Caspase-7 (CASP7), Homo sapiens (entries 1 to 272 of 545)

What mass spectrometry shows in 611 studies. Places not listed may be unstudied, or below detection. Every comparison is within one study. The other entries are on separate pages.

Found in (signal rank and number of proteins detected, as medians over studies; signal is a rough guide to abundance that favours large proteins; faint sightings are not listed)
iPSC-derived neural stem cells (Homo sapiens with Zika virus): rank 310 of 1500 (1 study)
prostate cancer organoids: rank 720 of 7100 (1 study)
intestinal organoid monolayers (Homo sapiens with microbial community): rank 790 of 6300 (1 study)
cultured adipocytes: rank 780 of 6000 (1 study)
iPSC-derived neural stem cells: rank 420 of 1500 (1 study)
iPSC-derived neural stem cells (Homo sapiens with Dengue virus): rank 470 of 1500 (1 study)
SupT1 cells: rank 590 of 2300 (1 study)
mature monocyte-derived dendritic cells: rank 820 of 3800 (1 study)
ocular surface: rank 530 of 1600 (1 study)
cortical neurons: rank 630 of 2200 (1 study)
monocyte-derived mature dendritic cells: rank 860 of 3900 (1 study)
lung endothelial cells: rank 1300 of 8500 (1 study)
endothelial colony forming cells: rank 1300 of 8300 (1 study)
VL-17A cells: rank 1200 of 6100 (1 study)
HFFF-TERT fibroblasts (Homo sapiens with human cytomegalovirus): rank 1200 of 5800 (1 study)
mature monocyte-derived dendritic cells (Homo sapiens with human herpesvirus 2): rank 1000 of 3800 (1 study)
monocyte-derived mature dendritic cells (Homo sapiens with Human alphaherpesvirus 1): rank 1000 of 3900 (1 study)
mature monocyte-derived dendritic cells (Homo sapiens with human herpesvirus 1): rank 1000 of 3800 (1 study)
monocyte-derived mature dendritic cells (Homo sapiens with Human alphaherpesvirus 2): rank 1000 of 3900 (1 study)
kidney endothelial cells: rank 1600 of 8500 (1 study)
tear fluid: rank 880 of 2700 (6 studies, 180 to 1000)
tear fluid and conjunctival cells: rank 560 of 1100 (1 study)
liver endothelial cells: rank 1600 of 8400 (1 study)
aortic endothelial cells: rank 1700 of 8600 (1 study)
blood outgrowth endothelial cells: rank 1700 of 8300 (1 study)
cardiac endothelial cells: rank 1700 of 8400 (1 study)
brain endothelial cells: rank 1700 of 8500 (1 study)
NCI-H660 cells: rank 1900 of 9500 (1 study)
coronary artery smooth muscle cells: rank 1200 of 3800 (1 study)
choroid plexus organoids: rank 1600 of 6300 (1 study)
A549-hACE2 cells (Homo sapiens with Severe acute respiratory syndrome coronavirus 2): rank 1700 of 6700 (1 study)
786-O cells: rank 970 of 2200 (1 study)
jejunal mucosa: rank 1700 of 6400 (1 study)
A549-hACE2 cells: rank 1800 of 6700 (1 study)
HUVEC: rank 1800 of 6500 (5 studies, 1500 to 2300)
mesenchymal stem cells: rank 1800 of 6900 (2 studies, 1400 to 2200)
placenta barrier model: rank 1900 of 7000 (1 study)
QBI-293 cells: rank 1900 of 7000 (1 study)
giant cell tumor of bone cells: rank 1900 of 7000 (1 study)
MDA-MB-415 cells: rank 1500 of 4000 (1 study)
adipocytes: rank 1300 of 3000 (1 study)
jejunal enterocytes: rank 1800 of 6200 (1 study)
THP-1 macrophages (Homo sapiens with Vaccinia virus): rank 2000 of 7200 (1 study)
cervical squamous cell carcinoma cells: rank 1900 of 6300 (1 study)
tumor interstitial fluid: rank 1100 of 2200 (1 study)
colorectal cancer organoids: rank 2000 of 6400 (1 study)
endothelial cells: rank 1600 of 4300 (1 study)
mammary xenograft tumor (Homo sapiens with Mus musculus): rank 2200 of 8100 (1 study)
pancreatic cancer cell lines: rank 1500 of 3500 (1 study)
bone marrow mesenchymal stem cells: rank 2100 of 7100 (1 study)
OV81.2 cells: rank 2200 of 7200 (1 study)
umbilical vein endothelial cells: rank 2000 of 5900 (3 studies, 1600 to 3300)
cancer-associated fibroblasts: rank 2100 of 6700 (2 studies, 1400 to 2900)
colon goblet cells: rank 2200 of 6800 (1 study)
oral squamous cell carcinoma: rank 1800 of 4600 (1 study)
coronary artery endothelial cells: rank 1900 of 4700 (3 studies, 1000 to 2200)
SK-OV-3 cells: rank 1900 of 4800 (3 studies, 1300 to 2100)
LP-1 cells: rank 2500 of 8100 (1 study)
BxPC-3 cells: rank 1600 of 3400 (2 studies)
tumor: rank 2200 of 6200 (1 study)
lymphoma cell lines: rank 2700 of 9100 (1 study)
LM2 cells: rank 2400 of 7400 (1 study)
HEK293T cells: rank 2300 of 6700 (24 studies, middle half 2000 to 2800)
internal thoracic artery endothelial cells: rank 1600 of 3000 (1 study)
monocyte-derived macrophages: rank 2200 of 5800 (3 studies, 1700 to 2600)
H441 cells: rank 2500 of 7700 (2 studies, 2200 to 2800)
ileum: rank 1700 of 3500 (1 study)
colon mucosa: rank 1800 of 3700 (4 studies, 1300 to 2100)
Capan-2 cells: rank 2000 of 4900 (1 study)
foreskin fibroblasts: rank 2500 of 7200 (1 study)
MEG-01 cells: rank 2500 of 7300 (2 studies, 1700 to 3200)
AML cells: rank 2300 of 6200 (2 studies, 2200 to 2400)
colon cancer cells: rank 2300 of 6100 (1 study)
OPM-2 cells: rank 2600 of 8100 (1 study)
lung tumor: rank 2400 of 6600 (3 studies, 1900 to 3700)
iPSC-derived astrocytes (Homo sapiens with JC polyomavirus): rank 2600 of 7600 (1 study)
SeAx cells: rank 1700 of 3500 (1 study)
RD cells (Homo sapiens with Enterovirus A71): rank 1500 of 2600 (1 study)
ovarian clear cell carcinoma cells: rank 2300 of 6100 (1 study)
pleura: rank 2200 of 5500 (1 study)
LNCaP cells: rank 2600 of 7800 (2 studies, 2500 to 2800)
epidermis: rank 1500 of 2600 (1 study)
NIH:OVCAR-3 cells: rank 2100 of 4900 (1 study)
MNT-1 cells: rank 2300 of 5800 (2 studies, 560 to 4100)
pericytes (Homo sapiens with Severe acute respiratory syndrome coronavirus 2): rank 2500 of 6500 (1 study)
OECM-1 cells: rank 2500 of 6700 (1 study)
mammary epithelial and breast cancer cell lines: rank 2000 of 4300 (1 study)
A2780 cells: rank 2600 of 7300 (3 studies, 2600 to 4900)
pancreas: rank 2400 of 6200 (3 studies, 1200 to 2400)
bronchial epithelial cells (Homo sapiens with Severe acute respiratory syndrome coronavirus 2): rank 2300 of 5400 (1 study)
KM12 cells: rank 2000 of 4300 (1 study)
dermal fibroblasts: rank 2400 of 6100 (4 studies, 2300 to 2800)
glioma stem cells: rank 2900 of 8500 (2 studies, 2100 to 3600)
bronchial epithelial cells (Homo sapiens with Severe acute respiratory syndrome-related coronavirus): rank 2300 of 5400 (1 study)
skin: rank 2300 of 5200 (3 studies, 2200 to 2700)
HMy2.C1R cells: rank 2700 of 7700 (1 study)
Flp-In 293 cells: rank 2700 of 7700 (1 study)
testis: rank 2400 of 5700 (1 study)
pericytes (Homo sapiens with Human immunodeficiency virus 1 with Severe acute respiratory syndrome coronavirus 2): rank 2500 of 6500 (1 study)
rectal cancer: rank 2000 of 4000 (1 study)
kidney tubular epithelial cells: rank 3000 of 9200 (1 study)
SNU-387 cells: rank 2500 of 6300 (2 studies, 1800 to 3300)
osteosarcoma cells: rank 2700 of 7100 (1 study)
head and neck squamous cell carcinoma tumor: rank 3100 of 9200 (1 study)
HT-29 cells: rank 2900 of 8300 (4 studies, 2100 to 3100)
podocytes: rank 1700 of 2700 (2 studies, 1400 to 1900)
sperm: rank 2600 of 6800 (2 studies, 1700 to 3600)
colon: rank 2200 of 4600 (4 studies, 1000 to 2700)
OKF6/TERT1 cells: rank 2100 of 4100 (1 study)
A673 cells: rank 2500 of 5900 (2 studies, 1700 to 3200)
A-498 cells: rank 2800 of 7400 (1 study)
RPTEC/TERT1 cells: rank 2000 of 4000 (1 study)
PSN1 cells: rank 3100 of 8900 (1 study)
osteoblasts: rank 2700 of 7100 (1 study)
MM.1S cells: rank 2400 of 5400 (7 studies, 1500 to 3000)
HEK293 cells: rank 2700 of 6800 (37 studies, middle half 2400 to 3400)
neural progenitor cells: rank 2100 of 4000 (2 studies, 800 to 3300)
KM12C cells: rank 2700 of 6800 (1 study)
RC-K8 cells: rank 2900 of 7800 (1 study)
OVCAR-3 cells: rank 3100 of 8700 (2 studies, 2300 to 3800)
colorectal tumor: rank 2300 of 4700 (4 studies, 1400 to 3100)
MelJuSo cells: rank 2700 of 6700 (1 study)
Jurkat cells: rank 2800 of 6800 (11 studies, middle half 2500 to 3000)
SaOS-2 cells: rank 2400 of 5400 (2 studies, 1900 to 3000)
melanoma cells: rank 2900 of 7400 (1 study)
Panc-1 cells: rank 2700 of 6600 (5 studies, 1500 to 4000)
DAOY cells: rank 2600 of 5900 (2 studies, 2000 to 3200)
liver spheroids: rank 2600 of 5900 (1 study)
breast tumor: rank 2400 of 4900 (3 studies, 1900 to 4000)
HK-2 cells (Homo sapiens with Severe acute respiratory syndrome coronavirus 2): rank 2200 of 4300 (1 study)
exocrine pancreas: rank 2600 of 5800 (2 studies, 2400 to 2800)
lung: rank 2900 of 7300 (4 studies, 2400 to 3100)
U2OS cells: rank 2800 of 6700 (11 studies, middle half 2500 to 3400)
AGS cells: rank 2500 of 5300 (3 studies, 2200 to 2800)
brain microvascular endothelial cells: rank 2400 of 4900 (5 studies, 2100 to 2700)
MCF-7 cells: rank 2700 of 6400 (19 studies, middle half 1900 to 3600)
A549 cells (Homo sapiens with Influenza A virus): rank 2900 of 7100 (4 studies, 1900 to 4400)
midbrain organoids: rank 2700 of 6300 (1 study)
HCT-15 cells: rank 2600 of 5900 (2 studies, 2000 to 3200)
A431 cells: rank 3000 of 7900 (3 studies, 2800 to 3100)
microglia: rank 2900 of 7200 (1 study)
THP-1 cells: rank 2700 of 6100 (6 studies, 2400 to 3900)
kidney cortex: rank 1900 of 3100 (1 study)
HCT116 cells: rank 2700 of 5900 (26 studies, middle half 2000 to 2900)
HFFF2 cells: rank 2900 of 6700 (1 study)
RD cells: rank 3100 of 7700 (2 studies, 2800 to 3400)
skin tumor: rank 2800 of 6500 (1 study)
H1299 cells: rank 3100 of 7500 (2 studies, 2400 to 3700)
MDA-MB-468 cells: rank 3200 of 8200 (2 studies, 2700 to 3700)
EBC-1 cells: rank 3000 of 7100 (1 study)
RCC4 cells: rank 2800 of 6300 (1 study)
Huh7 cells (Homo sapiens with SARS coronavirus): rank 2900 of 6500 (1 study)
DLD-1 cells: rank 3100 of 7800 (4 studies, 2400 to 3900)
thymus: rank 2000 of 3100 (1 study)
iPSC-derived macrophages: rank 3000 of 7200 (2 studies, 1900 to 4200)
KMS-34 cells: rank 2400 of 4700 (1 study)
THP-1 cells (Homo sapiens with Mycobacterium marinum): rank 2000 of 3100 (1 study)
iPSC-derived cardiomyocytes: rank 2800 of 6300 (2 studies, 2000 to 3700)
AC16 cells (Homo sapiens with Severe acute respiratory syndrome coronavirus 2): rank 2400 of 4400 (1 study)
bronchial epithelial cells: rank 2400 of 4600 (2 studies, 2300 to 2600)
patient-derived glioblastoma cells: rank 2300 of 4100 (1 study)
pancreatic ductal adenocarcinoma xenograft (Homo sapiens with Mus musculus): rank 1900 of 2800 (1 study)
CD4+CCR6+ T cells: rank 2600 of 5000 (1 study)
skin organoid epidermis: rank 3000 of 7100 (1 study)
HMEC-1 cells: rank 2100 of 3300 (1 study)
SK-MEL-147 cells: rank 3200 of 8000 (1 study)
colorectal adenoma: rank 2900 of 6300 (2 studies, 2000 to 3700)
left ventricle: rank 3000 of 6700 (2 studies, 2100 to 3900)
macrophages: rank 2300 of 3900 (1 study)
A549 cells (Homo sapiens with Severe acute respiratory syndrome coronavirus 2): rank 2500 of 4500 (3 studies, 1800 to 3500)
NCI-H929 cells: rank 3400 of 8500 (1 study)
pancreatic tumor: rank 3300 of 8200 (2 studies, 3100 to 3600)
SK-BR-3 cells: rank 2800 of 5700 (2 studies, 2700 to 2800)
KM12L4a cells: rank 2800 of 5600 (1 study)
transplanted colon organoids: rank 2500 of 4700 (1 study)
pericytes: rank 3000 of 6500 (1 study)
T47D cells: rank 2800 of 5700 (4 studies, 2400 to 2900)
fibroblasts: rank 3000 of 6800 (5 studies, 2600 to 4700)
Ramos cells: rank 3000 of 6600 (3 studies, 2600 to 3300)
prostate cancer cells: rank 3600 of 9600 (1 study)
HFFF2 cells (Homo sapiens with Human betaherpesvirus 5): rank 3100 of 6800 (1 study)
SCaBER cells: rank 2700 of 5400 (1 study)
HEK293 Flp-In cells: rank 3400 of 8400 (1 study)
Hs 578T cells: rank 2800 of 5500 (1 study)
Panc 10.05 cells: rank 2800 of 5500 (1 study)
HEL cells: rank 2800 of 5500 (1 study)
EGI-1 cells: rank 2900 of 5800 (1 study)
MDA-MB-231 cells: rank 3000 of 6100 (16 studies, middle half 2800 to 3400)
activated CD4+ T cells: rank 2200 of 3400 (1 study)
HFFF-TERT fibroblasts: rank 3100 of 6900 (2 studies, 2600 to 3700)
HAP1 cells: rank 3200 of 7100 (9 studies, middle half 3100 to 4200)
MCF7 and T47D cells: rank 3300 of 7400 (1 study)
CaOV3 cells: rank 2700 of 5000 (1 study)
skin-derived mast cells: rank 2400 of 4100 (1 study)
skeletal muscle: rank 2700 of 5100 (1 study)
A549 cells: rank 3200 of 7100 (20 studies, middle half 2500 to 3600)
primary hepatocytes: rank 2800 of 5400 (2 studies, 2400 to 3300)
SKOV3-IP1 cells: rank 3100 of 6300 (1 study)
glioblastoma cells: rank 3600 of 8700 (2 studies, 3600 to 3700)
cancer cell lines: rank 3200 of 6900 (2 studies, 3000 to 3400)
granulosa cells: rank 2900 of 5700 (1 study)
HFFF-TERT fibroblasts (Homo sapiens with Vaccinia virus): rank 3200 of 6900 (2 studies, 2800 to 3700)
MO3.13 cells: rank 2200 of 3100 (1 study)
cardiac fibroblasts: rank 2500 of 3900 (1 study)
NB1 cells: rank 3600 of 8300 (2 studies, 3200 to 4000)
KM12SM cells: rank 3200 of 6700 (1 study)
SD-1 cells: rank 3000 of 5700 (1 study)
NB4 cells: rank 2400 of 3800 (1 study)
SK-N-SH cells (Homo sapiens with Severe acute respiratory syndrome coronavirus 2): rank 2700 of 4600 (1 study)
Kasumi-1 cells: rank 2600 of 4200 (1 study)
HepG2 cells: rank 3300 of 7200 (15 studies, middle half 2400 to 3700)
A375 cells: rank 3100 of 6200 (10 studies, middle half 2800 to 3300)
SW480 and SW620 cells: rank 2400 of 3700 (1 study)
intestinal epithelial cell monolayers: rank 2900 of 5500 (1 study)
T cells: rank 2900 of 5300 (2 studies, 2200 to 3600)
SKM-1 cells: rank 3100 of 6000 (1 study)
glioblastoma stem cells: rank 2300 of 3400 (1 study)
urothelial tumoroids: rank 2500 of 3800 (1 study)
NCI-H292 cells: rank 3100 of 6000 (1 study)
HPAF-II cells: rank 2800 of 4900 (1 study)
SET-2 cells: rank 3100 of 5900 (1 study)
MCF10A cells: rank 3500 of 7300 (4 studies, 2700 to 4500)
dental pulp stem cells: rank 2700 of 4400 (1 study)
esophagus: rank 3100 of 5900 (2 studies, 2800 to 3400)
CD34+ hematopoietic stem/progenitor cells: rank 3400 of 7000 (1 study)
metastatic pancreatic ductal adenocarcinoma tumor: rank 3400 of 7000 (1 study)
THP-1 macrophages: rank 3000 of 5600 (4 studies, 1900 to 3600)
AMO-1 cells: rank 3000 of 5300 (1 study)
CD8+ CAR-T cells: rank 3300 of 6400 (1 study)
aortic valve: rank 2500 of 3800 (1 study)
PC-3 cells: rank 3600 of 7600 (3 studies, 2700 to 5000)
iPSC-derived astrocytes: rank 3400 of 6800 (2 studies, 2700 to 4100)
MOLT-4 cells: rank 3100 of 5600 (2 studies, 2700 to 3500)
LPS141 cells: rank 3400 of 6600 (1 study)
GSC456 glioblastoma stem cells: rank 3500 of 7000 (1 study)
BT40 cells: rank 2800 of 4600 (1 study)
monocytes: rank 2600 of 3900 (1 study)
ERα-CALUX cells: rank 2800 of 4700 (1 study)
K029A cells: rank 3400 of 6600 (1 study)
pancreatic cancer cells: rank 3500 of 7000 (2 studies, 2500 to 4500)
liver: rank 3400 of 6600 (4 studies, 2600 to 3800)
Huh7 cells: rank 3600 of 7400 (7 studies, 2400 to 4700)
MDA-MB-231-LM2 cells: rank 3100 of 5600 (1 study)
HepAD38 cells: rank 2800 of 4400 (1 study)
LOUCY cells: rank 2500 of 3600 (1 study)
A549-ACE2 cells (Homo sapiens with Severe acute respiratory syndrome-related coronavirus): rank 3200 of 5700 (1 study)
LS180 cells: rank 4400 of 11000 (1 study)
Caco-2 cells (Homo sapiens with Severe acute respiratory syndrome coronavirus 2): rank 3300 of 6100 (2 studies, 2800 to 3800)
iPSC-derived myoblasts: rank 3200 of 5700 (1 study)
BJ-5ta cells: rank 3400 of 6400 (1 study)
enteroids: rank 3400 of 6300 (1 study)
dermal lymphatic endothelial cells: rank 2900 of 4600 (1 study)
Caco-2 cells: rank 3500 of 6800 (3 studies, 1100 to 4100)
telencephalic organoids: rank 3300 of 5900 (1 study)
N/TERT keratinocytes: rank 2900 of 4700 (1 study)
nasal epithelium ALI culture: rank 2800 of 4300 (1 study)
pelvis bone marrow: rank 3200 of 5500 (1 study)
KG-1a cells: rank 3300 of 6000 (1 study)
nasal epithelium ALI culture (Homo sapiens with Severe acute respiratory syndrome coronavirus 2): rank 2800 of 4300 (1 study)
fibroblasts (Homo sapiens with Human betaherpesvirus 5): rank 3600 of 6900 (1 study)
fibroblasts (Homo sapiens with Murine respirovirus): rank 3700 of 7300 (1 study)
Ewing sarcoma xenograft tumors (Homo sapiens with Mus musculus): rank 3200 of 5600 (1 study)
ovarian tumor: rank 3700 of 7300 (3 studies, 3600 to 3900)
iPSC-derived endothelial cells: rank 3600 of 6700 (1 study)
bronchoalveolar lavage fluid: rank 3000 of 4600 (1 study)
germinal vesicle oocytes: rank 3400 of 6000 (1 study)
BT-20 cells: rank 2700 of 4000 (1 study)
BT-549 cells: rank 3700 of 7200 (2 studies, 3200 to 4200)
leukemic stem/progenitor cells: rank 3900 of 7800 (1 study)
A549 cells (Homo sapiens with Influenza B virus): rank 3200 of 5300 (1 study)
VCaP cells: rank 3500 of 6300 (2 studies, 2900 to 4100)
Calu-3 cells (Homo sapiens with Severe acute respiratory syndrome coronavirus 2): rank 3800 of 7400 (4 studies, 2400 to 4400)